**Proteome of untreated human MDA-MB-231 breast cancer spheroids (rows 1–206 of 7032)**

MDA-MB-231 is a triple-negative, basal-like human breast cancer cell line with mesenchymal, invasive features. The cells were grown as three-dimensional spheroids in ultra-low-attachment plates for eight days and served as the untreated control in a study of noradrenaline and the beta-blocker propranolol. The whole spheroids were lysed and their proteins measured.

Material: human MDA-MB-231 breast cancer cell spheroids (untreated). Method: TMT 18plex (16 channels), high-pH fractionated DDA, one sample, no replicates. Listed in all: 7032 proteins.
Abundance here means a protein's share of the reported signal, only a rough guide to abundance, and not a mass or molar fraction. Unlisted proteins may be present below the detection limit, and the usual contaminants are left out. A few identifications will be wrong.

1. VIM – Vimentin [P08670]	19000 ppm
2. PLEC – Plectin [Q15149]	14000 ppm
3. AHNAK – Neuroblast differentiation-associated protein AHNAK [Q09666]	12000 ppm
4. H2BC12 – Histone H2B type 1-K [O60814]	12000 ppm
5. LMNA – Prelamin-A/C [P02545]	11000 ppm
6. ANXA2 – Annexin A2 [P07355]	10000 ppm
7. MYH9 – Myosin-9 [P35579]	8400 ppm
8. H4C1 – Histone H4 [P62805]	8100 ppm
9. PKM – Pyruvate kinase PKM [P14618]	6800 ppm
10. FLNA – Filamin-A [P21333]	4800 ppm
11. DYNC1H1 – Cytoplasmic dynein 1 heavy chain 1 [Q14204]	4600 ppm
12. TUBB4B – Tubulin beta-4B chain [P68371]	4400 ppm
13. HSPA8 – Heat shock cognate 71 kDa protein [P11142]	4300 ppm
14. MSN – Moesin [P26038]	4200 ppm
15. TPM4 – Tropomyosin alpha-4 chain [P67936]	4100 ppm
16. ENO1 – Alpha-enolase [P06733]	4000 ppm
17. HSP90AB1 – Heat shock protein HSP 90-beta [P08238]	4000 ppm
18. H1-4 – Histone H1.4 [P10412]	3900 ppm
19. RPS27A – Ubiquitin-ribosomal protein eS31 fusion protein [P62979]	3800 ppm
20. P4HB – Protein disulfide-isomerase [P07237]	3800 ppm
21. GAPDH – Glyceraldehyde-3-phosphate dehydrogenase [P04406]	3700 ppm
22. HSP90B1 – Endoplasmin [P14625]	3700 ppm
23. FLNB – Filamin-B [O75369]	3600 ppm
24. NCL – Nucleolin [P19338]	3600 ppm
25. ACTN4 – Alpha-actinin-4 [O43707]	3600 ppm
26. YWHAE – 14-3-3 protein epsilon [P62258]	3400 ppm
27. HSPA5 – Endoplasmic reticulum chaperone BiP [P11021]	3300 ppm
28. SPTAN1 – Spectrin alpha chain, non-erythrocytic 1 [Q13813]	3300 ppm
29. S100A6 – Protein S100-A6 [P06703]	3100 ppm
30. ALDOA – Fructose-bisphosphate aldolase A [P04075]	3100 ppm
31. CALR – Calreticulin [P27797]	2900 ppm
32. NPM1 – Nucleophosmin [P06748]	2800 ppm
33. EEF1A1 – Elongation factor 1-alpha 1 [P68104]	2800 ppm
34. HNRNPM – Heterogeneous nuclear ribonucleoprotein M [P52272]	2800 ppm
35. TLN1 – Talin-1 [Q9Y490]	2700 ppm
36. MYOF – Myoferlin [Q9NZM1]	2600 ppm
37. CFL1 – Cofilin-1 [P23528]	2500 ppm
38. HNRNPA2B1 – Heterogeneous nuclear ribonucleoproteins A2/B1 [P22626]	2500 ppm
39. ANXA1 – Annexin A1 [P04083]	2400 ppm
40. HSPD1 – 60 kDa heat shock protein, mitochondrial [P10809]	2400 ppm
41. SLC25A5 – ADP/ATP translocase 2 [P05141]	2400 ppm
42. ANXA5 – Annexin A5 [P08758]	2400 ppm
43. STIP1 – Stress-induced-phosphoprotein 1 [P31948]	2400 ppm
44. EEF2 – Elongation factor 2 [P13639]	2300 ppm
45. SPTBN1 – Spectrin beta chain, non-erythrocytic 1 [Q01082]	2200 ppm
46. CANX – Calnexin [P27824]	2200 ppm
47. H2BC21 – Histone H2B type 2-E [Q16778]	2200 ppm
48. PGK1 – Phosphoglycerate kinase 1 [P00558]	2200 ppm
49. VCL – Vinculin [P18206]	2100 ppm
50. PRKDC – DNA-dependent protein kinase catalytic subunit [P78527]	2100 ppm
51. RRBP1 – Ribosome-binding protein 1 [Q9P2E9]	2000 ppm
52. EIF3A – Eukaryotic translation initiation factor 3 subunit A [Q14152]	2000 ppm
53. IQGAP1 – Ras GTPase-activating-like protein IQGAP1 [P46940]	2000 ppm
54. CLTC – Clathrin heavy chain 1 [Q00610]	1900 ppm
55. TUBA1C – Tubulin alpha-1C chain [Q9BQE3]	1900 ppm
56. HSP90AA1 – Heat shock protein HSP 90-alpha [P07900]	1900 ppm
57. LGALS1 – Galectin-1 [P09382]	1800 ppm
58. LDHA – L-lactate dehydrogenase A chain [P00338]	1800 ppm
59. ANXA6 – Annexin A6 [P08133]	1800 ppm
60. G6PD – Glucose-6-phosphate 1-dehydrogenase [P11413]	1700 ppm
61. TPI1 – Triosephosphate isomerase [P60174]	1700 ppm
62. H3-7 – Histone H3-7 [Q5TEC6]	1700 ppm
63. PPIB – Peptidyl-prolyl cis-trans isomerase B [P23284]	1700 ppm
64. S100A11 – Protein S100-A11 [P31949]	1700 ppm
65. ATP5F1A – ATP synthase F(1) complex subunit alpha, mitochondrial [P25705]	1700 ppm
66. VCP – Transitional endoplasmic reticulum ATPase [P55072]	1600 ppm
67. KRT7 – Keratin, type II cytoskeletal 7 [P08729]	1600 ppm
68. MAP4 – Microtubule-associated protein 4 [P27816]	1600 ppm
69. HNRNPU – Heterogeneous nuclear ribonucleoprotein U [Q00839]	1500 ppm
70. H2AX – Histone H2AX [P16104]	1500 ppm
71. KTN1 – Kinectin [Q86UP2]	1500 ppm
72. RPL3 – Large ribosomal subunit protein uL3 [P39023]	1500 ppm
73. UBA1 – Ubiquitin-like modifier-activating enzyme 1 [P22314]	1500 ppm
74. TKT – Transketolase [P29401]	1500 ppm
75. GSN – Gelsolin [P06396]	1500 ppm
76. PDCD6IP – Programmed cell death 6-interacting protein [Q8WUM4]	1500 ppm
77. HMGA1 – High mobility group protein HMG-I/HMG-Y [P17096]	1500 ppm
78. H2AC20 – Histone H2A type 2-C [Q16777]	1400 ppm
79. PPIA – Peptidyl-prolyl cis-trans isomerase A [P62937]	1400 ppm
80. CAST – Calpastatin [P20810]	1400 ppm
81. GCN1 – Stalled ribosome sensor GCN1 [Q92616]	1400 ppm
82. FLNC – Filamin-C [Q14315]	1400 ppm
83. WDR1 – WD repeat-containing protein 1 [O75083]	1400 ppm
84. DSP – Desmoplakin [P15924]	1400 ppm
85. HSPA4 – Heat shock 70 kDa protein 4 [P34932]	1300 ppm
86. HNRNPK – Heterogeneous nuclear ribonucleoprotein K [P61978]	1300 ppm
87. LMNB1 – Lamin-B1 [P20700]	1300 ppm
88. IMMT – MICOS complex subunit MIC60 [Q16891]	1300 ppm
89. S100A4 – Protein S100-A4 [P26447]	1300 ppm
90. NONO – Non-POU domain-containing octamer-binding protein [Q15233]	1300 ppm
91. GANAB – Neutral alpha-glucosidase AB [Q14697]	1300 ppm
92. FASN – Fatty acid synthase [P49327]	1300 ppm
93. PRDX1 – Peroxiredoxin-1 [Q06830]	1300 ppm
94. RPL15 – Large ribosomal subunit protein eL15 [P61313]	1300 ppm
95. NUMA1 – Nuclear mitotic apparatus protein 1 [Q14980]	1200 ppm
96. ATP1A1 – Sodium/potassium-transporting ATPase subunit alpha-1 [P05023]	1200 ppm
97. LMNB2 – Lamin-B2 [Q03252]	1200 ppm
98. PHB2 – Prohibitin-2 [Q99623]	1200 ppm
99. HNRNPC – Heterogeneous nuclear ribonucleoproteins C1/C2 [P07910]	1200 ppm
100. PDIA3 – Protein disulfide-isomerase A3 [P30101]	1200 ppm
101. HSPA9 – Stress-70 protein, mitochondrial [P38646]	1200 ppm
102. MYL12B – Myosin regulatory light chain 12B [O14950]	1200 ppm
103. MACF1 – Microtubule-actin cross-linking factor 1, isoforms 1/2/3/4/5 [Q9UPN3]	1200 ppm
104. GPI – Glucose-6-phosphate isomerase [P06744]	1100 ppm
105. SFPQ – Splicing factor, proline- and glutamine-rich [P23246]	1100 ppm
106. TPR – Nucleoprotein TPR [P12270]	1100 ppm
107. TALDO1 – Transaldolase [P37837]	1100 ppm
108. ACTA1 – Actin, alpha skeletal muscle [P68133]	1100 ppm
109. TGM2 – Protein-glutamine gamma-glutamyltransferase 2 [P21980]	1100 ppm
110. LRPPRC – Leucine-rich PPR motif-containing protein, mitochondrial [P42704]	1100 ppm
111. EIF4A1 – Eukaryotic initiation factor 4A-I [P60842]	1100 ppm
112. EIF4G1 – Eukaryotic translation initiation factor 4 gamma 1 [Q04637]	1100 ppm
113. FN1 – Fibronectin [P02751]	1100 ppm
114. ACTN1 – Alpha-actinin-1 [P12814]	1100 ppm
115. ITPR3 – Inositol 1,4,5-trisphosphate-gated calcium channel ITPR3 [Q14573]	1100 ppm
116. MTHFD1 – C-1-tetrahydrofolate synthase, cytoplasmic [P11586]	1100 ppm
117. XRCC6 – X-ray repair cross-complementing protein 6 [P12956]	1100 ppm
118. RPS19 – Small ribosomal subunit protein eS19 [P39019]	1100 ppm
119. RPS3A – Small ribosomal subunit protein eS1 [P61247]	1100 ppm
120. PDIA4 – Protein disulfide-isomerase A4 [P13667]	1100 ppm
121. SH3BGRL3 – SH3 domain-binding glutamic acid-rich-like protein 3 [Q9H299]	1000 ppm
122. SND1 – Staphylococcal nuclease domain-containing protein 1 [Q7KZF4]	1000 ppm
123. EZR – Ezrin [P15311]	1000 ppm
124. MAP1B – Microtubule-associated protein 1B [P46821]	1000 ppm
125. EPRS1 – Bifunctional glutamate/proline--tRNA ligase [P07814]	1000 ppm
126. CALU – Calumenin [O43852]	1000 ppm
127. DHX9 – ATP-dependent RNA helicase A [Q08211]	1000 ppm
128. RAB1A – Ras-related protein Rab-1A [P62820]	990 ppm
129. CKAP4 – Cytoskeleton-associated protein 4 [Q07065]	990 ppm
130. ACLY – ATP-citrate synthase [P53396]	990 ppm
131. XRCC5 – X-ray repair cross-complementing protein 5 [P13010]	980 ppm
132. HADHA – Trifunctional enzyme subunit alpha, mitochondrial [P40939]	980 ppm
133. CAPN2 – Calpain-2 catalytic subunit [P17655]	980 ppm
134. SERPINB1 – Leukocyte elastase inhibitor [P30740]	980 ppm
135. RPL6 – Large ribosomal subunit protein eL6 [Q02878]	970 ppm
136. HSPA1B – Heat shock 70 kDa protein 1B [P0DMV9]	960 ppm
137. EEF1G – Elongation factor 1-gamma [P26641]	960 ppm
138. RBMX – RNA-binding motif protein, X chromosome [P38159]	960 ppm
139. NME2 – Nucleoside diphosphate kinase B [P22392]	950 ppm
140. TAGLN2 – Transgelin-2 [P37802]	940 ppm
141. RPS9 – Small ribosomal subunit protein uS4 [P46781]	940 ppm
142. YWHAZ – 14-3-3 protein zeta/delta [P63104]	930 ppm
143. RPL10A – Large ribosomal subunit protein uL1 [P62906]	930 ppm
144. HUWE1 – E3 ubiquitin-protein ligase HUWE1 [Q7Z6Z7]	920 ppm
145. CCT5 – T-complex protein 1 subunit epsilon [P48643]	920 ppm
146. HYOU1 – Hypoxia up-regulated protein 1 [Q9Y4L1]	920 ppm
147. HSPE1 – 10 kDa heat shock protein, mitochondrial [P61604]	920 ppm
148. AKR1B1 – Aldo-keto reductase family 1 member B1 [P15121]	910 ppm
149. SLC25A3 – Solute carrier family 25 member 3 [Q00325]	910 ppm
150. EPHX1 – Epoxide hydrolase 1 [P07099]	910 ppm
151. ILF3 – Interleukin enhancer-binding factor 3 [Q12906]	900 ppm
152. CAP1 – Adenylyl cyclase-associated protein 1 [Q01518]	900 ppm
153. HNRNPL – Heterogeneous nuclear ribonucleoprotein L [P14866]	900 ppm
154. PRDX2 – Peroxiredoxin-2 [P32119]	900 ppm
155. PGM1 – Phosphoglucomutase-1 [P36871]	900 ppm
156. HMGB1 – High mobility group protein B1 [P09429]	890 ppm
157. ITGB1 – Integrin beta-1 [P05556]	890 ppm
158. GSTO1 – Glutathione S-transferase omega-1 [P78417]	870 ppm
159. SLK – STE20-like serine/threonine-protein kinase [Q9H2G2]	870 ppm
160. SSB – Lupus La protein [P05455]	870 ppm
161. HNRNPA3 – Heterogeneous nuclear ribonucleoprotein A3 [P51991]	860 ppm
162. DDB1 – DNA damage-binding protein 1 [Q16531]	850 ppm
163. CTSD – Cathepsin D [P07339]	840 ppm
164. MVP – Major vault protein [Q14764]	840 ppm
165. MYL6 – Myosin light polypeptide 6 [P60660]	830 ppm
166. RPL13A – Large ribosomal subunit protein uL13 [P40429]	830 ppm
167. DNM2 – Dynamin-2 [P50570]	830 ppm
168. PRDX6 – Peroxiredoxin-6 [P30041]	810 ppm
169. RDX – Radixin [P35241]	810 ppm
170. TXNRD1 – Thioredoxin reductase 1, cytoplasmic [Q16881]	810 ppm
171. H2BC14 – Histone H2B type 1-M [Q99879]	810 ppm
172. RPL4 – Large ribosomal subunit protein uL4 [P36578]	800 ppm
173. PARP1 – Poly [ADP-ribose] polymerase 1 [P09874]	800 ppm
174. NPEPPS – Puromycin-sensitive aminopeptidase [P55786]	800 ppm
175. EIF3C – Eukaryotic translation initiation factor 3 subunit C [Q99613]	800 ppm
176. PABPC1 – Polyadenylate-binding protein 1 [P11940]	800 ppm
177. HADHB – Trifunctional enzyme subunit beta, mitochondrial [P55084]	800 ppm
178. GOT2 – Aspartate aminotransferase, mitochondrial [P00505]	800 ppm
179. RPS16 – Small ribosomal subunit protein uS9 [P62249]	800 ppm
180. PHB1 – Prohibitin 1 [P35232]	790 ppm
181. LTA4H – Leukotriene A-4 hydrolase [P09960]	780 ppm
182. PGAM1 – Phosphoglycerate mutase 1 [P18669]	770 ppm
183. BCAP31 – B-cell receptor-associated protein 31 [P51572]	770 ppm
184. PYGB – Glycogen phosphorylase, brain form [P11216]	770 ppm
185. RPS18 – Small ribosomal subunit protein uS13 [P62269]	760 ppm
186. DDX17 – Probable ATP-dependent RNA helicase DDX17 [Q92841]	760 ppm
187. EIF5A – Eukaryotic translation initiation factor 5A-1 [P63241]	760 ppm
188. TAF15 – TATA-binding protein-associated factor 2N [Q92804]	760 ppm
189. PSMC1 – 26S proteasome regulatory subunit 4 [P62191]	760 ppm
190. RPL35A – Large ribosomal subunit protein eL33 [P18077]	750 ppm
191. RPS25 – Small ribosomal subunit protein eS25 [P62851]	750 ppm
192. NIBAN2 – Protein Niban 2 [Q96TA1]	740 ppm
193. PFKP – ATP-dependent 6-phosphofructokinase, platelet type [Q01813]	730 ppm
194. ARHGDIA – Rho GDP-dissociation inhibitor 1 [P52565]	730 ppm
195. VARS1 – Valine--tRNA ligase [P26640]	730 ppm
196. TOP1 – DNA topoisomerase 1 [P11387]	730 ppm
197. CCT4 – T-complex protein 1 subunit delta [P50991]	730 ppm
198. SF3B2 – Splicing factor 3B subunit 2 [Q13435]	730 ppm
199. RPS3 – Small ribosomal subunit protein uS3 [P23396]	720 ppm
200. CCT3 – T-complex protein 1 subunit gamma [P49368]	720 ppm
201. PRPF8 – Pre-mRNA-processing-splicing factor 8 [Q6P2Q9]	720 ppm
202. SNRNP70 – U1 small nuclear ribonucleoprotein 70 kDa [P08621]	720 ppm
203. S100A10 – Protein S100-A10 [P60903]	720 ppm
204. MATR3 – Matrin-3 [P43243]	700 ppm
205. CCT8 – T-complex protein 1 subunit theta [P50990]	700 ppm
206. COPA – Coatomer subunit alpha [P53621]	700 ppm

Vimentin leads the list, and no cytokeratin is among the most abundant proteins, which fits the mesenchymal-like character of this basal-like line. Large cytoskeletal and scaffold proteins are prominent, including plectin, AHNAK, filamins, myosin-9 and annexin A2.